**Sys1 Protein SYS1 homolog, Mus musculus**

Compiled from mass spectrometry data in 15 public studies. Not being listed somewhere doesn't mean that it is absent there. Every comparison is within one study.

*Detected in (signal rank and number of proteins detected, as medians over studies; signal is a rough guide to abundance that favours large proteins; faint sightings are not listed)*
- colon — rank 3100 of 8800 (1 study)
- primary neurons — rank 3200 of 9200 (1 study)
- intestinal epithelial cells — rank 3100 of 7300 (1 study)
- small intestine — rank 3300 of 6900 (1 study)
- pancreas — rank 3600 of 7400 (2 studies, 3300 to 3900)
- γδT17 cells — rank 3500 of 6100 (1 study)
- colon epithelium (Mus musculus with Citrobacter rodentium) — rank 3600 of 6300 (1 study)
- embryonic fibroblasts — rank 4300 of 7900 (2 studies, 2900 to 5600)
- liver — rank 4300 of 7600 (2 studies, 3600 to 5100)

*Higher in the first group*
- anti-CD40 + IL-4 (40 h) vs naive, in B cells purified from lymph nodes of adult C57BL/6 mice: 2x (n=3)

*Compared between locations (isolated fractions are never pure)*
- brain capillary fraction vs whole brain lysate, in Mus musculus: 1.9x higher (n=4)
- exosomes vs parental cell lysate, in Mus musculus T-cell blasts: quantified only in CD4 exosomes (n=3)